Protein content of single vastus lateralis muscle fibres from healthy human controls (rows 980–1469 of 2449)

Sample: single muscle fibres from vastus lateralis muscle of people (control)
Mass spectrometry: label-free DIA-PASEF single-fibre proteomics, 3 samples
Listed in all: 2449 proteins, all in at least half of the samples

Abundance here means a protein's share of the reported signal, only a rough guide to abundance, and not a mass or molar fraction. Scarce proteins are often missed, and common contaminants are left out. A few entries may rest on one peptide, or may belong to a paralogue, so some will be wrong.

CACYBP (Calcyclin-binding protein): 60 ppm; CUL1 (Cullin-1): 60 ppm; EIF3A (Eukaryotic translation initiation factor 3 subunit A): 60 ppm; MAOA (Amine oxidase [flavin-containing] A): 60 ppm; CIAPIN1 (Anamorsin): 59 ppm; EIF1 (Eukaryotic translation initiation factor 1): 59 ppm; PLP2 (Proteolipid protein 2): 59 ppm; EIF2B3 (Translation initiation factor eIF2B subunit gamma): 59 ppm; BCL2L13 (Bcl-2-like protein 13): 59 ppm.
MAPK14 (Mitogen-activated protein kinase 14): 59 ppm; GLRX3 (Glutaredoxin-3): 59 ppm; RBMX (RNA-binding motif protein, X chromosome): 59 ppm; DDX1 (ATP-dependent RNA helicase DDX1): 59 ppm; EEA1 (Early endosome antigen 1): 59 ppm; LDHD (Probable D-lactate dehydrogenase, mitochondrial): 59 ppm; AUH (Methylglutaconyl-CoA hydratase, mitochondrial): 59 ppm; SERPINA4 (Kallistatin): 59 ppm; YWHAB (14-3-3 protein beta/alpha): 59 ppm.
AKR7A2 (Aflatoxin B1 aldehyde reductase member 2): 59 ppm; MCCC2 (Methylcrotonoyl-CoA carboxylase beta chain, mitochondrial): 59 ppm; ADD1 (Alpha-adducin): 59 ppm; MAPK9 (Mitogen-activated protein kinase 9): 58 ppm; TPSB2 (Tryptase beta-2): 58 ppm; FARSA (Phenylalanine--tRNA ligase alpha subunit): 58 ppm; ANP32E (Acidic leucine-rich nuclear phosphoprotein 32 family member E): 58 ppm; RPL15 (Large ribosomal subunit protein eL15): 58 ppm; CUL3 (Cullin-3): 58 ppm.
RUSF1 (RUS family member 1): 58 ppm; SPEG (Striated muscle preferentially expressed protein kinase): 57 ppm; APOOL (MICOS complex subunit MIC27): 57 ppm; RIDA (2-iminobutanoate/2-iminopropanoate deaminase): 57 ppm; SLC1A4 (Neutral amino acid transporter A): 57 ppm; SQSTM1 (Sequestosome-1): 57 ppm; CACNA1S (Voltage-dependent L-type calcium channel subunit alpha-1S): 57 ppm; GBE1 (1,4-alpha-glucan-branching enzyme): 57 ppm; ATP5MJ (ATP synthase F(0) complex subunit j, mitochondrial): 57 ppm.
UBL4A (Ubiquitin-like protein 4A): 57 ppm; D2HGDH (D-2-hydroxyglutarate dehydrogenase, mitochondrial): 57 ppm; ANXA7 (Annexin A7): 57 ppm; DNM2 (Dynamin-2): 57 ppm; RPS7 (Small ribosomal subunit protein eS7): 56 ppm; EPDR1 (Mammalian ependymin-related protein 1): 56 ppm; ARHGDIA (Rho GDP-dissociation inhibitor 1): 56 ppm; SYNPO2L (Synaptopodin 2-like protein): 56 ppm; PTGR1 (Prostaglandin reductase 1): 56 ppm.
BCKDHA (2-oxoisovalerate dehydrogenase subunit alpha, mitochondrial): 56 ppm; OSBP (Oxysterol-binding protein 1): 56 ppm; PCCB (Propionyl-CoA carboxylase beta chain, mitochondrial): 56 ppm; TMEM43 (Transmembrane protein 43): 56 ppm; SEPTIN6 (Septin-6): 56 ppm; ARPC5 (Actin-related protein 2/3 complex subunit 5): 56 ppm; IGKV1-5 (Immunoglobulin kappa variable 1-5): 55 ppm; SDCBP (Syntenin-1): 55 ppm; PHYKPL (5-phosphohydroxy-L-lysine phospho-lyase): 55 ppm.
IVD (Isovaleryl-CoA dehydrogenase, mitochondrial): 55 ppm; MYH11 (Myosin-11): 54 ppm; CRELD1 (Protein disulfide isomerase CRELD1): 54 ppm; RPL17 (Large ribosomal subunit protein uL22): 54 ppm; IGHV3-7 (Immunoglobulin heavy variable 3-7): 54 ppm; EEF1B2 (Elongation factor 1-beta): 54 ppm; NIT2 (Omega-amidase NIT2): 54 ppm; MYH7B (Myosin-7B): 54 ppm; PURA (Transcriptional activator protein Pur-alpha): 54 ppm.
PABPC4 (Polyadenylate-binding protein 4): 54 ppm; RPS3 (Small ribosomal subunit protein uS3): 54 ppm; RAB24 (Ras-related protein Rab-24): 54 ppm; PSMC4 (26S proteasome regulatory subunit 6B): 54 ppm; ITGB1 (Integrin beta-1): 54 ppm; HNRNPC (Heterogeneous nuclear ribonucleoproteins C1/C2): 54 ppm; FN1 (Fibronectin): 54 ppm; MLEC (Malectin): 53 ppm; RAB21 (Ras-related protein Rab-21): 53 ppm.
MYH14 (Myosin-14): 53 ppm; PA2G4 (Proliferation-associated protein 2G4): 53 ppm; ACTR3 (Actin-related protein 3): 53 ppm; FLOT2 (Flotillin-2): 53 ppm; SUCLG1 (Succinate--CoA ligase [ADP/GDP-forming] subunit alpha, mitochondrial): 53 ppm; SMS (Spermine synthase): 53 ppm; FDXR (NADPH:adrenodoxin oxidoreductase, mitochondrial): 53 ppm; GRSF1 (G-rich sequence factor 1): 53 ppm; RPS18 (Small ribosomal subunit protein uS13): 53 ppm.
LIMCH1 (LIM and calponin homology domains-containing protein 1): 52 ppm; TM9SF2 (Transmembrane 9 superfamily member 2): 52 ppm; MAP3K20 (Mitogen-activated protein kinase kinase kinase 20): 52 ppm; C12orf57 (Protein C10): 52 ppm; CIAO2A (Cytosolic iron-sulfur assembly component 2A): 52 ppm; DPYSL3 (Dihydropyrimidinase-related protein 3): 51 ppm; MAPT (Microtubule-associated protein tau): 51 ppm; FDPS (Farnesyl pyrophosphate synthase): 51 ppm; FAU (Ubiquitin-like FUBI-ribosomal protein eS30 fusion protein): 51 ppm.
CAVIN3 (Caveolae-associated protein 3): 51 ppm; PVALB (Parvalbumin alpha): 51 ppm; NDUFAF2 (NADH dehydrogenase [ubiquinone] 1 alpha subcomplex assembly factor 2): 51 ppm; RPL31 (Large ribosomal subunit protein eL31): 51 ppm; VPS4A (Vacuolar protein sorting-associated protein 4A): 51 ppm; MRPL38 (Large ribosomal subunit protein mL38): 51 ppm; ATPAF2 (ATP synthase mitochondrial F1 complex assembly factor 2): 51 ppm; EIF3F (Eukaryotic translation initiation factor 3 subunit F): 51 ppm; L2HGDH (L-2-hydroxyglutarate dehydrogenase, mitochondrial): 51 ppm.
ATP6V1B2 (V-type proton ATPase subunit B, brain isoform): 50 ppm; PPP3CA (Protein phosphatase 3 catalytic subunit alpha): 50 ppm; VPS35L (VPS35 endosomal protein-sorting factor-like): 50 ppm; SAMM50 (Sorting and assembly machinery component 50 homolog): 50 ppm; FAM136A (Protein FAM136A): 50 ppm; BABAM2 (BRISC and BRCA1-A complex member 2): 50 ppm; ME2 (NAD-dependent malic enzyme, mitochondrial): 50 ppm; SIRT2 (NAD-dependent protein deacetylase sirtuin-2): 50 ppm; APOD (Apolipoprotein D): 50 ppm.
SCARB2 (Lysosome membrane protein 2): 50 ppm; PSMD12 (26S proteasome non-ATPase regulatory subunit 12): 50 ppm; EIF3E (Eukaryotic translation initiation factor 3 subunit E): 50 ppm; FLII (Protein flightless-1 homolog): 50 ppm; C4A (Complement C4-A): 50 ppm; ASPN (Asporin): 50 ppm; ACOT9 (Acyl-coenzyme A thioesterase 9, mitochondrial): 50 ppm; NEDD4 (E3 ubiquitin-protein ligase NEDD4): 50 ppm; AIMP1 (Aminoacyl tRNA synthase complex-interacting multifunctional protein 1): 49 ppm.
HNRNPA1 (Heterogeneous nuclear ribonucleoprotein A1): 49 ppm; GATAD2B (Transcriptional repressor p66-beta): 49 ppm; F2 (Prothrombin): 49 ppm; XIRP2 (Xin actin-binding repeat-containing protein 2): 49 ppm; PIN1 (Peptidyl-prolyl cis-trans isomerase NIMA-interacting 1): 49 ppm; GDI1 (Rab GDP dissociation inhibitor alpha): 49 ppm; DPP3 (Dipeptidyl peptidase 3): 49 ppm; FABP5 (Fatty acid-binding protein 5): 49 ppm; CSE1L (Exportin-2): 48 ppm.
ARL3 (ADP-ribosylation factor-like protein 3): 48 ppm; JCHAIN (Immunoglobulin J chain): 48 ppm; CDC42 (Cell division control protein 42 homolog): 48 ppm; SYNJ2BP (Synaptojanin-2-binding protein): 48 ppm; BCAM (Basal cell adhesion molecule): 48 ppm; HECTD1 (E3 ubiquitin-protein ligase HECTD1): 48 ppm; ILF3 (Interleukin enhancer-binding factor 3): 48 ppm; GRPEL1 (GrpE protein homolog 1, mitochondrial): 48 ppm; NUDCD2 (NudC domain-containing protein 2): 48 ppm.
CA4 (Carbonic anhydrase 4): 48 ppm; HSP90B1 (Endoplasmin): 48 ppm; CAST (Calpastatin): 48 ppm; ARIH1 (E3 ubiquitin-protein ligase ARIH1): 48 ppm; AK4 (Adenylate kinase 4, mitochondrial): 47 ppm; PSIP1 (PC4 and SFRS1-interacting protein): 47 ppm; DDX39B (Spliceosome RNA helicase DDX39B): 47 ppm; SRP14 (Signal recognition particle 14 kDa protein): 47 ppm; EML1 (Echinoderm microtubule-associated protein-like 1): 47 ppm.
SLC25A5 (ADP/ATP translocase 2): 47 ppm; COA3 (Cytochrome c oxidase assembly factor 3 homolog, mitochondrial): 47 ppm; ANK1 (Ankyrin-1): 47 ppm; ACAD8 (Isobutyryl-CoA dehydrogenase, mitochondrial): 47 ppm; AFM (Afamin): 47 ppm; IGHV5-51 (Immunoglobulin heavy variable 5-51): 47 ppm; ACTR2 (Actin-related protein 2): 47 ppm; VWF (von Willebrand factor): 47 ppm; SKIC8 (Superkiller complex protein 8): 47 ppm.
GSTZ1 (Maleylacetoacetate isomerase): 47 ppm; AARS1 (Alanine--tRNA ligase, cytoplasmic): 47 ppm; LAMA4 (Laminin subunit alpha-4): 47 ppm; COL4A2 (Collagen alpha-2(IV) chain): 47 ppm; GSTM3 (Glutathione S-transferase Mu 3): 47 ppm; TRIM25 (E3 ubiquitin/ISG15 ligase TRIM25): 47 ppm; LRRC39 (Leucine-rich repeat-containing protein 39): 47 ppm; DNPEP (Aspartyl aminopeptidase): 46 ppm; IGHV1-46 (Immunoglobulin heavy variable 1-46): 46 ppm.
DDX42 (ATP-dependent RNA helicase DDX42): 46 ppm; CLTC (Clathrin heavy chain 1): 46 ppm; IGHV1-18 (Immunoglobulin heavy variable 1-18): 46 ppm; GPX3 (Glutathione peroxidase 3): 46 ppm; CDNF (Cerebral dopamine neurotrophic factor): 46 ppm; OMA1 (Metalloendopeptidase OMA1, mitochondrial): 46 ppm; PMPCB (Mitochondrial-processing peptidase subunit beta): 46 ppm; DHCR24 (Delta(24)-sterol reductase): 46 ppm; C11orf68 (UPF0696 protein C11orf68): 46 ppm.
EPHX2 (Bifunctional epoxide hydrolase 2): 46 ppm; CA8 (Carbonic anhydrase-related protein): 46 ppm; HAGH (Hydroxyacylglutathione hydrolase, mitochondrial): 46 ppm; MYH13 (Myosin-13): 46 ppm; PNPO (Pyridoxine-5'-phosphate oxidase): 45 ppm; PRKAG3 (5'-AMP-activated protein kinase subunit gamma-3): 45 ppm; GYG1 (Glycogenin-1): 45 ppm; CD34 (Hematopoietic progenitor cell antigen CD34): 45 ppm; TTC30B: 45 ppm.
MAP1LC3B2 (Microtubule-associated protein 1 light chain 3 beta 2): 45 ppm; ALYREF (THO complex subunit 4): 45 ppm; NPC2 (NPC intracellular cholesterol transporter 2): 45 ppm; TRMT10C (tRNA methyltransferase 10 homolog C): 45 ppm; RPS14 (Small ribosomal subunit protein uS11): 45 ppm; XPO1 (Exportin-1): 45 ppm; IDI2 (Isopentenyl-diphosphate delta-isomerase 2): 45 ppm; CMPK1 (UMP-CMP kinase): 45 ppm; HYI (Putative hydroxypyruvate isomerase): 45 ppm.
ACSF2 (Medium-chain acyl-CoA ligase ACSF2, mitochondrial): 45 ppm; RBM8A (RNA-binding protein 8A): 45 ppm; PRMT5 (Protein arginine N-methyltransferase 5): 44 ppm; PSMB2 (Proteasome subunit beta type-2): 44 ppm; HMGCS2 (Hydroxymethylglutaryl-CoA synthase, mitochondrial): 44 ppm; LGALS3BP (Galectin-3-binding protein): 44 ppm; PYGB (Glycogen phosphorylase, brain form): 44 ppm; LAMTOR3 (Ragulator complex protein LAMTOR3): 44 ppm; SNF8 (Vacuolar-sorting protein SNF8): 44 ppm.
KPNA4 (Importin subunit alpha-3): 44 ppm; MIEN1 (Migration and invasion enhancer 1): 44 ppm; RPL12 (Large ribosomal subunit protein uL11): 44 ppm; AGPAT3 (1-acyl-sn-glycerol-3-phosphate acyltransferase gamma): 44 ppm; TXLNB (Beta-taxilin): 44 ppm; CDC34 (Ubiquitin-conjugating enzyme E2 R1): 43 ppm; MLIP (Muscular LMNA-interacting protein): 43 ppm; TOM1L2 (TOM1-like protein 2): 43 ppm; ARL8A (ADP-ribosylation factor-like protein 8A): 43 ppm.
CUTA (Protein CutA): 43 ppm; HLA-DRA (HLA class II histocompatibility antigen, DR alpha chain): 43 ppm; DCAF6 (DDB1- and CUL4-associated factor 6): 43 ppm; PPIL3 (Peptidyl-prolyl cis-trans isomerase-like 3): 43 ppm; EZR (Ezrin): 43 ppm; G3BP1 (Ras GTPase-activating protein-binding protein 1): 43 ppm; LMNB1 (Lamin-B1): 43 ppm; GADD45GIP1 (Large ribosomal subunit protein mL64): 43 ppm; LRRC14B (Leucine-rich repeat-containing protein 14B): 43 ppm.
MYH10 (Myosin-10): 43 ppm; C4BPA (C4b-binding protein alpha chain): 43 ppm; SLC44A2 (Choline transporter-like protein 2): 43 ppm; SUPV3L1 (ATP-dependent RNA helicase SUPV3L1, mitochondrial): 42 ppm; ACTN1 (Alpha-actinin-1): 42 ppm; TLN2 (Talin-2): 42 ppm; HNRNPH3 (Heterogeneous nuclear ribonucleoprotein H3): 42 ppm; PLIN3 (Perilipin-3): 42 ppm; EIF3L (Eukaryotic translation initiation factor 3 subunit L): 42 ppm.
CTNND1 (Catenin delta-1): 42 ppm; XPNPEP1 (Xaa-Pro aminopeptidase 1): 42 ppm; BCAP31 (B-cell receptor-associated protein 31): 42 ppm; YARS1 (Tyrosine--tRNA ligase, cytoplasmic): 41 ppm; RSU1 (Ras suppressor protein 1): 41 ppm; ACADSB (Short/branched chain specific acyl-CoA dehydrogenase, mitochondrial): 41 ppm; NAPA (Alpha-soluble NSF attachment protein): 41 ppm; PLPBP (Pyridoxal phosphate homeostasis protein): 41 ppm; IGHV4-61 (Immunoglobulin heavy variable 4-61): 41 ppm.
MAT2B (Methionine adenosyltransferase 2 subunit beta): 41 ppm; TATDN1 (Deoxyribonuclease TATDN1): 41 ppm; PPP3CB (Serine/threonine-protein phosphatase 2B catalytic subunit beta isoform): 41 ppm; MCFD2 (Multiple coagulation factor deficiency protein 2): 41 ppm; TAGLN2 (Transgelin-2): 41 ppm; CLUH (Clustered mitochondria protein homolog): 41 ppm; SLC25A3 (Solute carrier family 25 member 3): 41 ppm; AK6 (Adenylate kinase isoenzyme 6): 41 ppm; H2AZ1 (Histone H2A.Z): 41 ppm.
EMD (Emerin): 40 ppm; CCT2 (T-complex protein 1 subunit beta): 40 ppm; MAPK3 (Mitogen-activated protein kinase 3): 40 ppm; RAB2A (Ras-related protein Rab-2A): 40 ppm; PPIL1 (Peptidyl-prolyl cis-trans isomerase-like 1): 40 ppm; RPL5 (Large ribosomal subunit protein uL18): 40 ppm; HNRNPD (Heterogeneous nuclear ribonucleoprotein D0): 40 ppm; MRPS36: 40 ppm; SERPINC1 (Antithrombin-III): 40 ppm.
SEC61B (Protein transport protein Sec61 subunit beta): 40 ppm; COL5A3 (Collagen alpha-3(V) chain): 40 ppm; PPP1R7 (Protein phosphatase 1 regulatory subunit 7): 40 ppm; APOL2 (Apolipoprotein L2): 40 ppm; ISOC1 (Isochorismatase domain-containing protein 1): 40 ppm; ACAA1 (3-ketoacyl-CoA thiolase, peroxisomal): 40 ppm; PRELP (Prolargin): 40 ppm; EIF4A3 (Eukaryotic initiation factor 4A-III): 39 ppm; RPS27L (Ribosomal protein eS27-like): 39 ppm.
IAH1 (Isoamyl acetate-hydrolyzing esterase 1 homolog): 39 ppm; SEC22B (Vesicle-trafficking protein SEC22b): 39 ppm; ELOB (Elongin-B): 39 ppm; UBL5 (Ubiquitin-like protein 5): 39 ppm; COPS4 (COP9 signalosome complex subunit 4): 39 ppm; RMDN1 (Regulator of microtubule dynamics protein 1): 39 ppm; FAM162A (Protein FAM162A): 39 ppm; SERPINA5 (Plasma serine protease inhibitor): 39 ppm; CD59 (CD59 glycoprotein): 39 ppm.
PLN (Phospholamban): 39 ppm; PGP (Glycerol-3-phosphate phosphatase): 39 ppm; RGN (Regucalcin): 39 ppm; NPLOC4 (Nuclear protein localization protein 4 homolog): 39 ppm; EIF2S2 (Eukaryotic translation initiation factor 2 subunit 2): 39 ppm; ANXA4 (Annexin A4): 39 ppm; IGHV3-9 (Immunoglobulin heavy variable 3-9): 39 ppm; FNTA (Protein farnesyltransferase/geranylgeranyltransferase type-1 subunit alpha): 39 ppm; MYLK (Myosin light chain kinase, smooth muscle): 38 ppm.
TFAM (Transcription factor A, mitochondrial): 38 ppm; PLG (Plasminogen): 38 ppm; GOSR2 (Golgi SNAP receptor complex member 2): 38 ppm; LMO7 (LIM domain only protein 7): 38 ppm; ENO2 (Gamma-enolase): 38 ppm; TINAGL1 (Tubulointerstitial nephritis antigen-like): 38 ppm; POSTN (Periostin): 38 ppm; ITIH1 (Inter-alpha-trypsin inhibitor heavy chain H1): 38 ppm; MAP2K1 (Dual specificity mitogen-activated protein kinase kinase 1): 38 ppm.
NDUFAF5 (Arginine-hydroxylase NDUFAF5, mitochondrial): 38 ppm; HNRNPR (Heterogeneous nuclear ribonucleoprotein R): 38 ppm; RPL27A (Large ribosomal subunit protein uL15): 38 ppm; SLC16A3 (Monocarboxylate transporter 4): 38 ppm; METTL26 (Methyltransferase-like 26): 38 ppm; AKAP12 (A-kinase anchor protein 12): 38 ppm; ABLIM1 (Actin-binding LIM protein 1): 38 ppm; SMC1A (Structural maintenance of chromosomes protein 1A): 38 ppm; VARS1 (Valine--tRNA ligase): 38 ppm.
SAA1 (Serum amyloid A-1 protein): 38 ppm; MTX1 (Metaxin-1): 37 ppm; NEK9 (Serine/threonine-protein kinase Nek9): 37 ppm; GPT2 (Alanine aminotransferase 2): 37 ppm; DMTN (Dematin): 37 ppm; NEDD8 (Ubiquitin-like protein NEDD8): 37 ppm; ACSL3 (Fatty acid CoA ligase Acsl3): 37 ppm; COPB2 (Coatomer subunit beta'): 37 ppm; RABGGTA (Geranylgeranyl transferase type-2 subunit alpha): 37 ppm.
NEK7 (Serine/threonine-protein kinase Nek7): 37 ppm; UBXN1 (UBX domain-containing protein 1): 37 ppm; AKT2 (RAC-beta serine/threonine-protein kinase): 37 ppm; SRP9 (Signal recognition particle 9 kDa protein): 37 ppm; TACC2 (Transforming acidic coiled-coil-containing protein 2): 37 ppm; CLIC4 (Chloride intracellular channel protein 4): 37 ppm; SLC25A20 (Mitochondrial carnitine/acylcarnitine carrier protein): 37 ppm; RPS26 (Small ribosomal subunit protein eS26): 37 ppm; QARS1 (Glutamine--tRNA ligase): 37 ppm.
PNP (Purine nucleoside phosphorylase): 37 ppm; RAB6A (Ras-related protein Rab-6A): 37 ppm; DEPTOR (DEP domain-containing mTOR-interacting protein): 37 ppm; CPNE1 (Copine-1): 37 ppm; EIF2S1 (Eukaryotic translation initiation factor 2 subunit 1): 36 ppm; IGHA2 (Immunoglobulin heavy constant alpha 2): 36 ppm; SCP2 (Sterol carrier protein 2): 36 ppm; SPAG9 (C-Jun-amino-terminal kinase-interacting protein 4): 36 ppm; LSM4 (U6 snRNA-associated Sm-like protein LSm4): 36 ppm.
EIF2B2 (Translation initiation factor eIF2B subunit beta): 36 ppm; RAP1A (Ras-related protein Rap-1A): 36 ppm; PAK2 (Serine/threonine-protein kinase PAK 2): 36 ppm; TMPO: 36 ppm; EHD4 (EH domain-containing protein 4): 36 ppm; CEFIP (Cardiac-enriched FHL2-interacting protein): 36 ppm; PERM1 (PGC-1 and ERR-induced regulator in muscle protein 1): 36 ppm; PRDX4 (Peroxiredoxin-4): 36 ppm; PDK2 ([Pyruvate dehydrogenase (acetyl-transferring)] kinase isozyme 2, mitochondrial): 35 ppm.
SMIM20 (Small integral membrane protein 20): 35 ppm; NSF (Vesicle-fusing ATPase): 35 ppm; LPIN1 (Phosphatidate phosphatase LPIN1): 35 ppm; CPTP (Ceramide-1-phosphate transfer protein): 35 ppm; NCK2 (Cytoplasmic protein NCK2): 35 ppm; FERMT2 (Fermitin family homolog 2): 35 ppm; PFDN2 (Prefoldin subunit 2): 35 ppm; NARS1 (Asparagine--tRNA ligase, cytoplasmic): 35 ppm; SUB1 (Activated RNA polymerase II transcriptional coactivator p15): 35 ppm.
TGM2 (Protein-glutamine gamma-glutamyltransferase 2): 35 ppm; UGGT1 (UDP-glucose:glycoprotein glucosyltransferase 1): 35 ppm; PCOLCE (Procollagen C-endopeptidase enhancer 1): 35 ppm; SDHC (Succinate dehydrogenase cytochrome b560 subunit, mitochondrial): 35 ppm; MRPL17 (Large ribosomal subunit protein bL17m): 35 ppm; SERPIND1 (Heparin cofactor 2): 35 ppm; MRPL37 (Large ribosomal subunit protein mL37): 35 ppm; MEMO1 (Protein MEMO1): 34 ppm; USP7 (Ubiquitin carboxyl-terminal hydrolase 7): 34 ppm.
JPH1 (Junctophilin-1): 34 ppm; SARNP (SAP domain-containing ribonucleoprotein): 34 ppm; APMAP (Adipocyte plasma membrane-associated protein): 34 ppm; C8A (Complement component C8 alpha chain): 34 ppm; BTF3L4 (Transcription factor BTF3 homolog 4): 34 ppm; NCAM1 (Neural cell adhesion molecule 1): 34 ppm; PCBP1 (Poly(rC)-binding protein 1): 34 ppm; RRAS (Ras-related protein R-Ras): 34 ppm; ROCK2 (Rho-associated protein kinase 2): 34 ppm.
FECH (Ferrochelatase, mitochondrial): 34 ppm; MRPL40 (Large ribosomal subunit protein mL40): 34 ppm; KLC1 (Kinesin light chain 1): 34 ppm; TPR (Nucleoprotein TPR): 33 ppm; GLRX5 (Glutaredoxin-related protein 5, mitochondrial): 33 ppm; SLK (STE20-like serine/threonine-protein kinase): 33 ppm; SARS2 (Serine--tRNA ligase, mitochondrial): 33 ppm; ALPK3 (Alpha-protein kinase 3): 33 ppm; PCYT1A (Choline-phosphate cytidylyltransferase A): 33 ppm.
IGKV2D-24 (Probable non-functional immunoglobulin kappa variable 2D-24): 33 ppm; TOLLIP (Toll-interacting protein): 33 ppm; PCCA (Propionyl-CoA carboxylase alpha chain, mitochondrial): 33 ppm; DCTN1 (Dynactin subunit 1): 33 ppm; FAHD1 (Oxaloacetate tautomerase FAHD1, mitochondrial): 33 ppm; CORO1B (Coronin-1B): 33 ppm; IGKV1D-33 (Immunoglobulin kappa variable 1D-33): 33 ppm; EIF3H (Eukaryotic translation initiation factor 3 subunit H): 33 ppm; MVP (Major vault protein): 33 ppm.
CREG1 (Protein CREG1): 33 ppm; ACSS2 (Acetyl-coenzyme A synthetase, cytoplasmic): 33 ppm; TMED10 (Transmembrane emp24 domain-containing protein 10): 33 ppm; SRSF9 (Serine/arginine-rich splicing factor 9): 33 ppm; GALK1 (Galactokinase): 33 ppm; CD47 (Leukocyte surface antigen CD47): 33 ppm; GSTM4 (Glutathione S-transferase Mu 4): 33 ppm; IGKV3-7 (Probable non-functional immunoglobulin kappa variable 3-7): 33 ppm; GPX4 (Phospholipid hydroperoxide glutathione peroxidase GPX4): 33 ppm.
MRPL47 (Large ribosomal subunit protein uL29m): 33 ppm; WNK1 (Serine/threonine-protein kinase WNK1): 32 ppm; CTTN (Src substrate cortactin): 32 ppm; TOM1 (Target of Myb1 membrane trafficking protein): 32 ppm; CTNNA1 (Catenin alpha-1): 32 ppm; AIDA (Axin interactor, dorsalization-associated protein): 32 ppm; PPP6R2 (Serine/threonine-protein phosphatase 6 regulatory subunit 2): 32 ppm; EHD1 (EH domain-containing protein 1): 32 ppm; AHSA1 (Activator of 90 kDa heat shock protein ATPase homolog 1): 32 ppm.
SNX12 (Sorting nexin-12): 32 ppm; DNM1 (Dynamin-1): 32 ppm; PDPR (Pyruvate dehydrogenase phosphatase regulatory subunit, mitochondrial): 32 ppm; FTL (Ferritin light chain): 32 ppm; GSK3B (Glycogen synthase kinase-3 beta): 32 ppm; ACLY (ATP-citrate synthase): 32 ppm; DNM1L (Dynamin-1-like protein): 32 ppm; UBA3 (NEDD8-activating enzyme E1 catalytic subunit): 32 ppm; PPIH (Peptidyl-prolyl cis-trans isomerase H): 32 ppm.
RACK1 (Small ribosomal subunit protein RACK1): 32 ppm; HSD17B4 (Peroxisomal multifunctional enzyme type 2): 32 ppm; RANBP1 (Ran-specific GTPase-activating protein): 32 ppm; PRKCQ (Protein kinase C theta type): 31 ppm; HAX1 (HCLS1-associated protein X-1): 31 ppm; GGA1 (ADP-ribosylation factor-binding protein GGA1): 31 ppm; MRPL24 (Large ribosomal subunit protein uL24m): 31 ppm; STAT1 (Signal transducer and activator of transcription 1-alpha/beta): 31 ppm; S100A16 (Protein S100-A16): 31 ppm.
DYNC1LI1 (Cytoplasmic dynein 1 light intermediate chain 1): 31 ppm; FASN (Fatty acid synthase): 31 ppm; LRRFIP2 (Leucine-rich repeat flightless-interacting protein 2): 31 ppm; CFH (Complement factor H): 31 ppm; ITGB1BP2 (Integrin beta-1-binding protein 2): 31 ppm; MCU (Calcium uniporter protein, mitochondrial): 31 ppm; MMRN2 (Multimerin-2): 31 ppm; MRPS31 (Small ribosomal subunit protein mS31): 31 ppm; RPS4X (Small ribosomal subunit protein eS4, X isoform): 31 ppm.
DCAF8 (DDB1- and CUL4-associated factor 8): 31 ppm; APPL1 (DCC-interacting protein 13-alpha): 31 ppm; CCDC124 (Coiled-coil domain-containing protein 124): 31 ppm; KCNC1 (Voltage-gated potassium channel KCNC1): 31 ppm; ARHGDIB (Rho GDP-dissociation inhibitor 2): 31 ppm; TXNL1 (Thioredoxin-like protein 1): 31 ppm; ITIH4 (Inter-alpha-trypsin inhibitor heavy chain H4): 31 ppm; VWA1 (von Willebrand factor A domain-containing protein 1): 31 ppm; LSM3 (U6 snRNA-associated Sm-like protein LSm3): 31 ppm.
EPS15L1 (Epidermal growth factor receptor substrate 15-like 1): 31 ppm; RNF114 (E3 ubiquitin-protein ligase RNF114): 31 ppm; PPP1R2 (Protein phosphatase inhibitor 2): 31 ppm; DPYSL2 (Dihydropyrimidinase-related protein 2): 31 ppm; TSG101 (Tumor susceptibility gene 101 protein): 31 ppm; TRIP10 (Cdc42-interacting protein 4): 30 ppm; HNRNPA3 (Heterogeneous nuclear ribonucleoprotein A3): 30 ppm; NOS1 (Nitric oxide synthase 1): 30 ppm; NOP56 (Nucleolar protein 56): 30 ppm.
COL3A1 (Collagen alpha-1(III) chain): 30 ppm; SH3BGRL (Adapter SH3BGRL): 30 ppm; LGALS3 (Galectin-3): 30 ppm; EIF3I (Eukaryotic translation initiation factor 3 subunit I): 30 ppm; SERPINF2 (Alpha-2-antiplasmin): 30 ppm; PDIA4 (Protein disulfide-isomerase A4): 30 ppm; C1R (Complement C1r subcomponent): 30 ppm; CLASP2 (CLIP-associating protein 2): 30 ppm; TNPO1 (Transportin-1): 30 ppm.
ANK3 (Ankyrin-3): 30 ppm; CLINT1 (Clathrin interactor 1): 30 ppm; SEC13 (Protein SEC13 homolog): 30 ppm; FAHD2A (Oxaloacetate tautomerase FAHD2A, mitochondrial): 30 ppm; DCUN1D2 (DCN1-like protein 2): 30 ppm; LYZ (Lysozyme C): 30 ppm; VPS26A (Vacuolar protein sorting-associated protein 26A): 30 ppm; RPL13A (Large ribosomal subunit protein uL13): 29 ppm; USP24 (Ubiquitin carboxyl-terminal hydrolase 24): 29 ppm.
MYBBP1A (Myb-binding protein 1A): 29 ppm; SIRT3 (NAD-dependent protein deacetylase sirtuin-3, mitochondrial): 29 ppm; BCHE (Cholinesterase): 29 ppm; TMLHE (Trimethyllysine dioxygenase, mitochondrial): 29 ppm; NAA50 (N-alpha-acetyltransferase 50): 29 ppm; SUMO2 (Small ubiquitin-related modifier 2): 29 ppm; APOE (Apolipoprotein E): 29 ppm; TMEM223 (Transmembrane protein 223): 29 ppm; PAIP1 (Polyadenylate-binding protein-interacting protein 1): 29 ppm.
CMC2 (COX assembly mitochondrial protein 2 homolog): 29 ppm; SLC35A4: 29 ppm; ASS1 (Argininosuccinate synthase): 29 ppm; PUDP (Pseudouridine-5'-phosphatase): 29 ppm; PACSIN2 (Protein kinase C and casein kinase substrate in neurons protein 2): 29 ppm; ZBTB8OS (Protein archease): 29 ppm; SNRPD3 (Small nuclear ribonucleoprotein Sm D3): 29 ppm; YWHAH (14-3-3 protein eta): 29 ppm; UBAP2 (Ubiquitin-associated protein 2): 29 ppm.
HDDC2 (5'-deoxynucleotidase HDDC2): 29 ppm; HEXB (Beta-hexosaminidase subunit beta): 29 ppm; SSPN (Sarcospan): 29 ppm; TRIM32 (E3 ubiquitin-protein ligase TRIM32): 29 ppm; OXSR1 (Serine/threonine-protein kinase OSR1): 29 ppm; DARS1 (Aspartate--tRNA ligase, cytoplasmic): 29 ppm; PLS3 (Plastin-3): 29 ppm; CCS (Copper chaperone for superoxide dismutase): 29 ppm; CYB5B (Cytochrome b5 type B): 29 ppm.
VAT1 (Synaptic vesicle membrane protein VAT-1 homolog): 29 ppm; SF3A3 (Splicing factor 3A subunit 3): 29 ppm; RBM20 (RNA-binding protein 20): 28 ppm; AMPD3 (AMP deaminase 3): 28 ppm.